**hexa (Beta-hexosaminidase), Danio rerio**

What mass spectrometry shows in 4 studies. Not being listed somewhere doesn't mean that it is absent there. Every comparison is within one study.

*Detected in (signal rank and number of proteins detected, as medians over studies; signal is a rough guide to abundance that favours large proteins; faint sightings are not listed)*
gastrointestinal tract: rank 85 of 1700 (1 study)
liver: rank 3300 of 5200 (1 study)
larva: rank 3900 of 6000 (1 study)
PAC2 cells: rank 4300 of 6400 (1 study)

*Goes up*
day 28 (late stationary phase) vs day 4 (early exponential phase) [zebrafish PAC2 embryonic cell line cultured cells]: 1.7-fold (n=3)